Title: A0A3Q7HJU0 Pectin acetylesterase in Solanum lycopersicum

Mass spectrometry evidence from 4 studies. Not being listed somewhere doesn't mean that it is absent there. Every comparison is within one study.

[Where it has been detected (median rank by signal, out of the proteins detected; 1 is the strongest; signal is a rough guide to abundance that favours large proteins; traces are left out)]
- leaf	no. 110 of 2100 (1 study)
- stamen	no. 220 of 2100 (1 study)

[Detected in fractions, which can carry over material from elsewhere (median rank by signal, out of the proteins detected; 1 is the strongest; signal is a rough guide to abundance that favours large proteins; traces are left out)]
- leaf, apoplast	no. 16 of 520 (1 study)
- phloem exudate	no. 98 of 1900 (1 study)